Pseudomonas putida cra (Catabolite repressor-activator, DNA-binding transcriptional dual regulator)

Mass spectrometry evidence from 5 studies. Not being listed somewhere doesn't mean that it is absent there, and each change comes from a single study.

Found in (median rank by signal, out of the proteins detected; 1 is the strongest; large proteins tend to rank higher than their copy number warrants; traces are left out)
cultured cells	no. 1100 of 2600 (5 studies, 710 to 1400)

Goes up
acetate vs glucose as sole carbon source [rhamnolipid-producing Pseudomonas putida JAG1 (KT2440 derivative) cells grown in M9 mineral medium]: 2.3-fold (n=5)

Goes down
CRISPRi PP_0368+PP_0528+PP_0812 vs control strain [Pseudomonas putida KT2440 CRISPRi strains engineered for isoprenol production]: 1.6-fold (n=3)
CRISPRi PP_0751+PP_4191 vs control strain [Pseudomonas putida KT2440 CRISPRi strains engineered for isoprenol production]: 1.8-fold (n=3)